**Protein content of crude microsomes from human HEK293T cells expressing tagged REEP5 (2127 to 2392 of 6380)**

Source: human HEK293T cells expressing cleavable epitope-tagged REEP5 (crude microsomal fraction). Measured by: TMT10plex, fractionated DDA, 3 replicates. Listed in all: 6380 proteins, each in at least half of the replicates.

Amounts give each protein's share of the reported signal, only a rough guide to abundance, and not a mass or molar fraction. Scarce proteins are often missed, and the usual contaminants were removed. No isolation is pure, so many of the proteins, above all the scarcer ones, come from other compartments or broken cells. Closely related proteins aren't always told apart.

| rank | gene | protein name | share (ppm) | known location |
| --- | --- | --- | --- | --- |
| 2127 | MYL6B | Myosin light chain 6B | 64 |  |
| 2128 | DFFA | DNA fragmentation factor subunit alpha | 64 | cytoplasm |
| 2129 | GRPEL1 | GrpE protein homolog 1, mitochondrial | 64 | mitochondrion |
| 2130 | WDR48 | WD repeat-containing protein 48 | 64 | nucleus and cytoplasm |
| 2131 | WDFY1 | WD repeat and FYVE domain-containing protein 1 | 64 | early endosome |
| 2132 | HMOX1 | Heme oxygenase 1 | 64 | endoplasmic reticulum |
| 2133 | TM9SF3 | Transmembrane 9 superfamily member 3 | 64 | membrane |
| 2134 | PIK3R4 | Phosphoinositide 3-kinase regulatory subunit 4 | 64 | late endosome and cytoplasmic vesicle |
| 2135 | RFC4 | Replication factor C subunit 4 | 64 | nucleus |
| 2136 | RPS20 | Small ribosomal subunit protein uS10 | 64 | cytoplasm |
| 2137 | LRRFIP2 | Leucine-rich repeat flightless-interacting protein 2 | 64 |  |
| 2138 | LSM3 | U6 snRNA-associated Sm-like protein LSm3 | 64 | nucleus |
| 2139 | POLR2H | DNA-directed RNA polymerases I, II, and III subunit RPABC3 | 64 | nucleus and nucleolus |
| 2140 | DNAJC25 | DnaJ homolog subfamily C member 25 | 64 | membrane |
| 2141 | TMEM209 | Transmembrane protein 209 | 64 | membrane and nucleus |
| 2142 | PREB | Guanine nucleotide-exchange factor SEC12 | 64 | endoplasmic reticulum and nucleus |
| 2143 | TBC1D8B | TBC1 domain family member 8B | 64 | cytoplasm and cytosol |
| 2144 | IARS2 | Isoleucine--tRNA ligase, mitochondrial | 64 | mitochondrion |
| 2145 | TCERG1 | Transcription elongation regulator 1 | 63 | nucleus |
| 2146 | KIN | DNA/RNA-binding protein KIN17 | 63 | nucleus and cytoplasm |
| 2147 | NDUFS3 | NADH dehydrogenase [ubiquinone] iron-sulfur protein 3, mitochondrial | 63 | mitochondrion |
| 2148 | LONP2 | Lon protease homolog 2, peroxisomal | 63 | peroxisome |
| 2149 | CLPX | ATP-dependent clpX-like chaperone, mitochondrial | 63 | mitochondrion |
| 2150 | ANKHD1 | Ankyrin repeat and KH domain-containing protein 1 | 63 | cytoplasm |
| 2151 | NUP35 | Nucleoporin NUP35 | 63 | nucleus and nuclear pore complex |
| 2152 | TMEM245 | Transmembrane protein 245 | 63 | membrane |
| 2153 | MON2 | Protein MON2 homolog | 63 | early endosome membrane |
| 2154 | BMS1 | Ribosome biogenesis protein BMS1 homolog | 63 | nucleus and nucleolus |
| 2155 | CIP2A | Protein CIP2A | 63 | cytoplasm and chromosome |
| 2156 | SLC29A1 | Equilibrative nucleoside transporter 1 | 63 | basolateral cell membrane and apical cell membrane |
| 2157 | ACBD5 | Acyl-CoA-binding domain-containing protein 5 | 63 | peroxisome |
| 2158 | CCDC124 | Coiled-coil domain-containing protein 124 | 63 | cytoplasm and cytoskeleton |
| 2159 | UCHL3 | Ubiquitin carboxyl-terminal hydrolase isozyme L3 | 63 | cytoplasm |
| 2160 | NIPBL | Nipped-B-like protein | 63 | nucleus and chromosome |
| 2161 | IFT56 | Intraflagellar transport protein 56 | 63 | cell projection and cilium |
| 2162 | ATP2B4 | Plasma membrane calcium-transporting ATPase 4 | 63 | cell membrane and cell projection |
| 2163 | RAD23A | UV excision repair protein RAD23 homolog A | 62 | nucleus |
| 2164 | PRKAR2B | cAMP-dependent protein kinase type II-beta regulatory subunit | 62 | cytoplasm and cell membrane |
| 2165 | GSN | Gelsolin | 62 | cytoplasm and cytoskeleton |
| 2166 | NMT1 | Glycylpeptide N-tetradecanoyltransferase 1 | 62 | cytoplasm and cytosol |
| 2167 | ACADM | Medium-chain specific acyl-CoA dehydrogenase, mitochondrial | 62 | mitochondrion |
| 2168 | MELTF | Melanotransferrin | 62 | cell membrane |
| 2169 | CLPP | ATP-dependent Clp protease proteolytic subunit, mitochondrial | 62 | mitochondrion |
| 2170 | BAG2 | BAG family molecular chaperone regulator 2 | 62 |  |
| 2171 | PAIP1 | Polyadenylate-binding protein-interacting protein 1 | 62 | cytoplasm |
| 2172 | QNG1 | Queuosine 5'-phosphate N-glycosylase/hydrolase | 62 |  |
| 2173 | JUP | Junction plakoglobin | 62 | cell junction and adherens junction |
| 2174 | TAOK2 | Serine/threonine-protein kinase TAO2 | 62 | cytoplasmic vesicle membrane and cytoplasm |
| 2175 | HINT1 | Adenosine 5'-monophosphoramidase HINT1 | 62 | cytoplasm and nucleus |
| 2176 | RAB5IF | GEL complex subunit OPTI | 62 | endoplasmic reticulum and mitochondrion |
| 2177 | AKAP17A | A-kinase anchor protein 17A | 62 | nucleus |
| 2178 | ZNF24 | Zinc finger protein 24 | 62 | nucleus |
| 2179 | TLE1 | Transducin-like enhancer protein 1 | 62 | nucleus |
| 2180 | PAPOLA | Poly(A) polymerase alpha | 62 | cytoplasm and nucleus |
| 2181 | SMPD4 | Sphingomyelin phosphodiesterase 4 | 62 | endoplasmic reticulum and Golgi |
| 2182 | ANKFY1 | Rabankyrin-5 | 61 | cytoplasm and endosome membrane |
| 2183 | SOD2 | Superoxide dismutase [Mn], mitochondrial | 61 | mitochondrion |
| 2184 | H2AC11 | Histone H2A type 1 | 61 | nucleus and chromosome |
| 2185 | EMC6 | ER membrane protein complex subunit 6 | 61 | endoplasmic reticulum |
| 2186 | TLK1 | Serine/threonine-protein kinase tousled-like 1 | 61 | nucleus |
| 2187 | SCARF2 | Scavenger receptor class F member 2 | 61 | membrane |
| 2188 | ZC3H13 | Zinc finger CCCH domain-containing protein 13 | 61 | nucleus and nucleoplasm |
| 2189 | STX8 | Syntaxin-8 | 61 | membrane |
| 2190 | ERC1 | ELKS/Rab6-interacting/CAST family member 1 | 61 | cytoplasm and cytoskeleton |
| 2191 | ALG11 | GDP-Man:Man(3)GlcNAc(2)-PP-Dol alpha-1,2-mannosyltransferase | 61 | endoplasmic reticulum |
| 2192 | BUB1B | Mitotic checkpoint serine/threonine-protein kinase BUB1 beta | 61 | cytoplasm and nucleus |
| 2193 | CDK5RAP2 | CDK5 regulatory subunit-associated protein 2 | 61 | cytoplasm and cytoskeleton |
| 2194 | SNX14 | Sorting nexin-14 | 61 | lysosome and late endosome membrane |
| 2195 | CYB5R1 | NADH-cytochrome b5 reductase 1 | 61 | membrane |
| 2196 | POLR3D | DNA-directed RNA polymerase III subunit RPC4 | 61 | nucleus |
| 2197 | MPRIP | Myosin phosphatase Rho-interacting protein | 61 | cytoplasm and cytoskeleton |
| 2198 | CIAPIN1 | Anamorsin | 61 | cytoplasm and nucleus |
| 2199 | SCD | Stearoyl-CoA desaturase | 61 | endoplasmic reticulum |
| 2200 | EDC3 | Enhancer of mRNA-decapping protein 3 | 61 | cytoplasm and p-body |
| 2201 | SOD1 | Superoxide dismutase [Cu-Zn] | 61 | cytoplasm and nucleus |
| 2202 | BLVRA | Biliverdin reductase A | 60 | cytoplasm and cytosol |
| 2203 | BCR | Breakpoint cluster region protein | 60 | postsynaptic density and cell projection |
| 2204 | HNRNPLL | Heterogeneous nuclear ribonucleoprotein L-like | 60 |  |
| 2205 | UBE2M | NEDD8-conjugating enzyme Ubc12 | 60 |  |
| 2206 | SORD | Sorbitol dehydrogenase | 60 | mitochondrion and cell projection |
| 2207 | CSNK2B | Casein kinase II subunit beta | 60 | nucleus |
| 2208 | UGDH | UDP-glucose 6-dehydrogenase | 60 |  |
| 2209 | GNAQ | Guanine nucleotide-binding protein G(q) subunit alpha | 60 | cell membrane and Golgi |
| 2210 | ANAPC1 | Anaphase-promoting complex subunit 1 | 60 |  |
| 2211 | SPATA2 | Spermatogenesis-associated protein 2 | 60 | cytoplasm and nucleus |
| 2212 | PLS1 | Plastin-1 | 60 | cytoplasm and cell projection |
| 2213 | FKBP1A | Peptidyl-prolyl cis-trans isomerase FKBP1A | 60 | cytoplasm and cytosol |
| 2214 | CEP95 | Centrosomal protein of 95 kDa | 60 | cytoplasm and cytoskeleton |
| 2215 | EIF1 | Eukaryotic translation initiation factor 1 | 60 | cytoplasm |
| 2216 | CTBP1 | C-terminal-binding protein 1 | 60 | cytoplasm and nucleus |
| 2217 | TOE1 | Target of EGR1 protein 1 | 60 | nucleus and nucleolus |
| 2218 | SYNJ2BP | Synaptojanin-2-binding protein | 60 | mitochondrion |
| 2219 | PFDN2 | Prefoldin subunit 2 | 59 | nucleus and cytoplasm |
| 2220 | NANS | N-acetylneuraminate-9-phosphate synthase | 59 |  |
| 2221 | EIF3J | Eukaryotic translation initiation factor 3 subunit J | 59 | cytoplasm |
| 2222 | PPIF | Peptidyl-prolyl cis-trans isomerase F, mitochondrial | 59 | mitochondrion |
| 2223 | CCDC93 | Coiled-coil domain-containing protein 93 | 59 | early endosome |
| 2224 | HLA-B | HLA class I histocompatibility antigen, B alpha chain | 59 | cell membrane and endoplasmic reticulum |
| 2225 | TMEM205 | Transmembrane protein 205 | 59 | membrane |
| 2226 | DOCK6 | Dedicator of cytokinesis protein 6 | 59 | cytoplasm and perinuclear region |
| 2227 | SCAF8 | SR-related and CTD-associated factor 8 | 59 | nucleus |
| 2228 | MICAL3 | [F-actin]-monooxygenase MICAL3 | 59 | cytoplasm and cell cortex |
| 2229 | SYPL1 | Synaptophysin-like protein 1 | 59 | cytoplasmic vesicle membrane and melanosome |
| 2230 | WDR62 | WD repeat-containing protein 62 | 59 | nucleus and cytoplasm |
| 2231 | NELFA | Negative elongation factor A | 59 | nucleus |
| 2232 | GDPD1 | Lysophospholipase D GDPD1 | 59 | cytoplasm and membrane |
| 2233 | HLTF | Helicase-like transcription factor | 59 | cytoplasm and nucleus |
| 2234 | ITGAV | Integrin alpha-V | 59 | cell membrane and cell junction |
| 2235 | BRD2 | Bromodomain-containing protein 2 | 58 | nucleus and chromosome |
| 2236 | POLR1C | DNA-directed RNA polymerases I and III subunit RPAC1 | 58 | nucleus and nucleolus |
| 2237 | PTPN13 | Tyrosine-protein phosphatase non-receptor type 13 | 58 | cytoplasm and cytoskeleton |
| 2238 | WASHC2A | WASH complex subunit 2A | 58 | early endosome membrane and cell membrane |
| 2239 | CYBC1 | Cytochrome b-245 chaperone 1 | 58 | endoplasmic reticulum |
| 2240 | PPME1 | Protein phosphatase methylesterase 1 | 58 |  |
| 2241 | MAN2B1 | Lysosomal alpha-mannosidase | 58 | lysosome |
| 2242 | NUDT9 | ADP-ribose pyrophosphatase, mitochondrial | 58 | mitochondrion |
| 2243 | NUDT21 | Cleavage and polyadenylation specificity factor subunit 5 | 58 | nucleus and cytoplasm |
| 2244 | QSER1 | Glutamine and serine-rich protein 1 | 58 | chromosome |
| 2245 | H2AZ1 | Histone H2A.Z | 58 | nucleus and chromosome |
| 2246 | KLC4 | Kinesin light chain 4 | 58 | cytoplasm and cytoskeleton |
| 2247 | FOXRED2 | FAD-dependent oxidoreductase domain-containing protein 2 | 58 | endoplasmic reticulum |
| 2248 | CDC27 | Cell division cycle protein 27 homolog | 58 | nucleus and cytoplasm |
| 2249 | OGFOD1 | Prolyl 3-hydroxylase OGFOD1 | 58 | cytoplasm and nucleus |
| 2250 | UTP18 | U3 small nucleolar RNA-associated protein 18 homolog | 58 | nucleus and nucleolus |
| 2251 | OBSL1 | Obscurin-like protein 1 | 58 | cytoplasm and cytoskeleton |
| 2252 | VMA12 | Vacuolar ATPase assembly protein VMA12 | 58 | cytoplasmic vesicle and copi-coated vesicle membrane |
| 2253 | PICALM | Phosphatidylinositol-binding clathrin assembly protein | 57 | cell membrane and membrane |
| 2254 | COX4I1 | Cytochrome c oxidase subunit 4 isoform 1, mitochondrial | 57 | mitochondrion |
| 2255 | SYF2 | Pre-mRNA-splicing factor SYF2 | 57 | nucleus |
| 2256 | ICMT | Protein-S-isoprenylcysteine O-methyltransferase | 57 | endoplasmic reticulum |
| 2257 | XRCC1 | DNA repair protein XRCC1 | 57 | nucleus and chromosome |
| 2258 | SCCPDH | Saccharopine dehydrogenase-like oxidoreductase | 57 |  |
| 2259 | MTCL2 | Microtubule cross-linking factor 2 | 57 | cytoplasm and cytoskeleton |
| 2260 | GPRIN1 | G protein-regulated inducer of neurite outgrowth 1 | 57 | cell membrane and cell projection |
| 2261 | RACGAP1 | Rac GTPase-activating protein 1 | 57 | nucleus and cytoplasm |
| 2262 | DIP2B | Disco-interacting protein 2 homolog B | 57 | cell projection and dendrite |
| 2263 | TTC17 | Tetratricopeptide repeat protein 17 | 57 | cytoplasm and cell membrane |
| 2264 | XPC | DNA repair protein complementing XP-C cells | 57 | nucleus and chromosome |
| 2265 | SIX5 | Homeobox protein SIX5 | 57 | cytoplasm and nucleus |
| 2266 | RNASEH2B | Ribonuclease H2 subunit B | 57 | nucleus |
| 2267 | PPA2 | Inorganic pyrophosphatase 2, mitochondrial | 57 | mitochondrion |
| 2268 | WDR26 | WD repeat-containing protein 26 | 56 | cytoplasm and nucleus |
| 2269 | TJP1 | Tight junction protein 1 | 56 | cell membrane and cell junction |
| 2270 | CPOX | Oxygen-dependent coproporphyrinogen-III oxidase, mitochondrial | 56 | mitochondrion |
| 2271 | ALG13 | UDP-N-acetylglucosamine transferase subunit ALG13 | 56 | endoplasmic reticulum |
| 2272 | RER1 | Protein RER1 | 56 | Golgi |
| 2273 | ARPC3 | Actin-related protein 2/3 complex subunit 3 | 56 | cytoplasm and cytoskeleton |
| 2274 | SKIC3 | Superkiller complex protein 3 | 56 | cytoplasm and nucleus |
| 2275 | TTC1 | Tetratricopeptide repeat protein 1 | 56 |  |
| 2276 | CC2D1A | Coiled-coil and C2 domain-containing protein 1A | 56 | cytoplasm and nucleus |
| 2277 | PNPLA6 | Patatin-like phospholipase domain-containing protein 6 | 56 | endoplasmic reticulum |
| 2278 | TBCE | Tubulin-specific chaperone E | 56 | cytoplasm and cytoskeleton |
| 2279 | PTCD3 | Small ribosomal subunit protein mS39 | 56 | mitochondrion |
| 2280 | OS9 | Protein OS-9 | 56 | endoplasmic reticulum |
| 2281 | HLA-A | HLA class I histocompatibility antigen, A alpha chain | 56 | cell membrane and endoplasmic reticulum |
| 2282 | JPH1 | Junctophilin-1 | 56 | cell membrane and endoplasmic reticulum |
| 2283 | JMJD6 | Bifunctional arginine demethylase and lysyl-hydroxylase JMJD6 | 56 | nucleus and nucleoplasm |
| 2284 | ERO1B | ERO1-like protein beta | 56 | endoplasmic reticulum |
| 2285 | SRI | Sorcin | 56 | cytoplasm and sarcoplasmic reticulum membrane |
| 2286 | RAI14 | Ankycorbin | 56 | cytoplasm and cytoskeleton |
| 2287 | PIN1 | Peptidyl-prolyl cis-trans isomerase NIMA-interacting 1 | 56 | nucleus and cytoplasm |
| 2288 | ACO1 | Cytoplasmic aconitate hydratase | 56 | cytoplasm and cytosol |
| 2289 | FKBP3 | Peptidyl-prolyl cis-trans isomerase FKBP3 | 56 | nucleus |
| 2290 | TMX2 | Thioredoxin-related transmembrane protein 2 | 55 | endoplasmic reticulum and mitochondrion |
| 2291 | CNST | Consortin | 55 | cell membrane and Golgi |
| 2292 | DPYSL5 | Dihydropyrimidinase-related protein 5 | 55 | cytoplasm |
| 2293 | ANO10 | Anoctamin-10 | 55 | cell membrane |
| 2294 | FBXW11 | F-box/WD repeat-containing protein 11 | 55 | cytoplasm and nucleus |
| 2295 | LMBRD2 | G-protein coupled receptor-associated protein LMBRD2 | 55 | cell membrane |
| 2296 | OGA | Protein O-GlcNAcase | 55 | nucleus and cytoplasm |
| 2297 | CWF19L2 | CWF19-like protein 2 | 55 |  |
| 2298 | SDCBP | Syntenin-1 | 55 | cell junction and focal adhesion |
| 2299 | OFD1 | Centriole and centriolar satellite protein OFD1 | 55 | cytoplasm and cytoskeleton |
| 2300 | PPM1A | Protein phosphatase 1A | 55 | nucleus and cytoplasm |
| 2301 | MKLN1 | Muskelin | 55 | cytoplasm and cytosol |
| 2302 | TASOR | Protein TASOR | 55 | nucleus and chromosome |
| 2303 | GPAT3 | Glycerol-3-phosphate acyltransferase 3 | 55 | endoplasmic reticulum |
| 2304 | EGFR | Epidermal growth factor receptor | 55 | cell membrane and endoplasmic reticulum |
| 2305 | CCAR1 | Cell division cycle and apoptosis regulator protein 1 | 55 | cytoplasm and perinuclear region |
| 2306 | SLC25A11 | Mitochondrial 2-oxoglutarate/malate carrier protein | 55 | mitochondrion |
| 2307 | SLC33A1 | Acetyl-coenzyme A transporter 1 | 55 | endoplasmic reticulum |
| 2308 | ATP9B | Probable phospholipid-transporting ATPase IIB | 55 | Golgi |
| 2309 | COIL | Coilin | 55 | nucleus and cajal body |
| 2310 | HJURP | Holliday junction recognition protein | 55 | nucleus and nucleolus |
| 2311 | NCAM1 | Neural cell adhesion molecule 1 | 55 | cell membrane and secreted |
| 2312 | INSR | Insulin receptor | 55 | cell membrane and late endosome |
| 2313 | MPP2 | MAGUK p55 subfamily member 2 | 55 | cytoplasm and cytoskeleton |
| 2314 | PRRC1 | Protein PRRC1 | 55 | Golgi and cytoplasm |
| 2315 | HABP4 | Intracellular hyaluronan-binding protein 4 | 55 | nucleus and cytoplasm |
| 2316 | CFDP1 | Craniofacial development protein 1 | 55 | chromosome and centromere |
| 2317 | FAT1 | Protocadherin Fat 1 | 55 | cell membrane and nucleus |
| 2318 | RBBP5 | Retinoblastoma-binding protein 5 | 55 | nucleus |
| 2319 | PMM2 | Phosphomannomutase 2 | 55 | cytoplasm |
| 2320 | PMPCB | Mitochondrial-processing peptidase subunit beta | 55 | mitochondrion |
| 2321 | RMDN3 | Regulator of microtubule dynamics protein 3 | 55 | mitochondrion and cytoplasm |
| 2322 | MRPL15 | Large ribosomal subunit protein uL15m | 55 | mitochondrion |
| 2323 | AP1G2 | AP-1 complex subunit gamma-like 2 | 55 | Golgi and cytoplasmic vesicle membrane |
| 2324 | CD63 | CD63 antigen | 55 | cell membrane and lysosome |
| 2325 | RHOA | Transforming protein RhoA | 55 | cell membrane and cytoplasm |
| 2326 | SLC12A4 | Solute carrier family 12 member 4 | 55 | cell membrane |
| 2327 | PKD2 | Polycystin-2 | 55 | cell projection and cilium membrane |
| 2328 | ATP7A | Copper-transporting ATPase 1 | 55 | Golgi and cell membrane |
| 2329 | FAF1 | FAS-associated factor 1 | 54 | nucleus |
| 2330 | RTF1 | RNA polymerase-associated protein RTF1 homolog | 54 | nucleus and nucleoplasm |
| 2331 | PRCP | Lysosomal Pro-X carboxypeptidase | 54 | lysosome |
| 2332 | ELL | RNA polymerase II elongation factor ELL | 54 | nucleus and cajal body |
| 2333 | SUZ12 | Polycomb protein SUZ12 | 54 | nucleus |
| 2334 | SMARCA2 | SWI/SNF-related matrix-associated actin-dependent regulator of chromatin subfamily A member 2 | 54 | nucleus |
| 2335 | ROBO1 | Roundabout homolog 1 | 54 | cell membrane and cell projection |
| 2336 | ERGIC2 | Endoplasmic reticulum-Golgi intermediate compartment protein 2 | 54 | endoplasmic reticulum and Golgi |
| 2337 | TMT1B | Thiol S-methyltransferase TMT1B | 54 | endoplasmic reticulum and lipid droplet |
| 2338 | FRRS1 | Ferric-chelate reductase 1 | 54 | membrane |
| 2339 | DPY19L1 | Protein C-mannosyl-transferase DPY19L1 | 54 | endoplasmic reticulum |
| 2340 | SERPINB6 | Serpin B6 | 54 | cytoplasm |
| 2341 | NFXL1 | NF-X1-type zinc finger protein NFXL1 | 54 | membrane |
| 2342 | SFXN1 | Sideroflexin-1 | 54 | mitochondrion |
| 2343 | MTPN | Myotrophin | 54 | cytoplasm and nucleus |
| 2344 | GATD3B | Putative glutamine amidotransferase-like class 1 domain-containing protein 3B, mitochondrial | 54 |  |
| 2345 | PPP3CB | Serine/threonine-protein phosphatase 2B catalytic subunit beta isoform | 54 | cytoplasm |
| 2346 | USP47 | Ubiquitin carboxyl-terminal hydrolase 47 | 54 | cytoplasm |
| 2347 | ARFIP1 | Arfaptin-1 | 54 | Golgi |
| 2348 | TFIP11 | Tuftelin-interacting protein 11 | 54 | cytoplasm and nucleus |
| 2349 | COX5B | Cytochrome c oxidase subunit 5B, mitochondrial | 54 | mitochondrion |
| 2350 | GLS | Glutaminase kidney isoform, mitochondrial | 54 | mitochondrion and cytoplasm |
| 2351 | TMOD1 | Tropomodulin-1 | 54 | cytoplasm and cytoskeleton |
| 2352 | INTS1 | Integrator complex subunit 1 | 54 | nucleus |
| 2353 | PACSIN3 | Protein kinase C and casein kinase substrate in neurons protein 3 | 54 | cytoplasm and cell membrane |
| 2354 | HOOK1 | Protein Hook homolog 1 | 53 | cytoplasm and cytoskeleton |
| 2355 | CPVL | Probable serine carboxypeptidase CPVL | 53 |  |
| 2356 | CLNS1A | Methylosome subunit pICln | 53 | cytoplasm and cytosol |
| 2357 | KIRREL1 | Kin of IRRE-like protein 1 | 53 | cell membrane |
| 2358 | CNN2 | Calponin-2 | 53 |  |
| 2359 | CWC27 | Spliceosome-associated protein CWC27 homolog | 53 | nucleus |
| 2360 | SMARCB1 | SWI/SNF-related matrix-associated actin-dependent regulator of chromatin subfamily B member 1 | 53 | nucleus |
| 2361 | CSTF2T | Cleavage stimulation factor subunit 2 tau variant | 53 | nucleus |
| 2362 | TRIM27 | Zinc finger protein RFP | 53 | nucleus and cytoplasm |
| 2363 | FSCN1 | Fascin | 53 | cytoplasm and cytosol |
| 2364 | EXOC1 | Exocyst complex component 1 | 53 | midbody and midbody ring |
| 2365 | TMEM115 | Transmembrane protein 115 | 53 | Golgi |
| 2366 | ATR | Serine/threonine-protein kinase ATR | 53 | nucleus and chromosome |
| 2367 | MAP4K4 | Mitogen-activated protein kinase kinase kinase kinase 4 | 53 | cytoplasm |
| 2368 | CACTIN | Splicing factor Cactin | 53 | nucleus and cytoplasm |
| 2369 | RPTOR | Regulatory-associated protein of mTOR | 53 | lysosome and cytoplasm |
| 2370 | TASOR2 | Protein TASOR 2 | 53 |  |
| 2371 | TYW1 | S-adenosyl-L-methionine-dependent tRNA 4-demethylwyosine synthase TYW1 | 53 |  |
| 2372 | DHX40 | Probable ATP-dependent RNA helicase DHX40 | 53 |  |
| 2373 | FABP5 | Fatty acid-binding protein 5 | 53 | cytoplasm and nucleus |
| 2374 | SLC12A7 | Solute carrier family 12 member 7 | 53 | cell membrane |
| 2375 | TMEM38B | Trimeric intracellular cation channel type B | 53 | endoplasmic reticulum |
| 2376 | FRA10AC1 | Protein FRA10AC1 | 53 | nucleus |
| 2377 | ITGA1 | Integrin alpha-1 | 52 | membrane |
| 2378 | PPIH | Peptidyl-prolyl cis-trans isomerase H | 52 | nucleus and cytoplasm |
| 2379 | HMGCR | 3-hydroxy-3-methylglutaryl-coenzyme A reductase | 52 | endoplasmic reticulum and peroxisome |
| 2380 | ADD2 | Beta-adducin | 52 | cytoplasm and cytoskeleton |
| 2381 | TRIP10 | Cdc42-interacting protein 4 | 52 | cytoplasm and cytoskeleton |
| 2382 | PHF3 | PHD finger protein 3 | 52 |  |
| 2383 | NCAPD3 | Condensin-2 complex subunit D3 | 52 | nucleus |
| 2384 | DGKE | Diacylglycerol kinase epsilon | 52 | membrane and cytoplasm |
| 2385 | RPAP2 | Putative RNA polymerase II subunit B1 CTD phosphatase RPAP2 | 52 | cytoplasm and nucleus |
| 2386 | DAGLB | Diacylglycerol lipase-beta | 52 | cell membrane |
| 2387 | WDR43 | WD repeat-containing protein 43 | 52 | nucleus and nucleolus |
| 2388 | ITSN1 | Intersectin-1 | 52 | endomembrane system and synapse |
| 2389 | GTF2F1 | General transcription factor IIF subunit 1 | 52 | nucleus |
| 2390 | APLP2 | Amyloid beta precursor like protein 2 | 52 | cell membrane and nucleus |
| 2391 | SUCO | SUN domain-containing ossification factor | 52 | rough endoplasmic reticulum membrane |
| 2392 | DOCK1 | Dedicator of cytokinesis protein 1 | 52 | cytoplasm and membrane |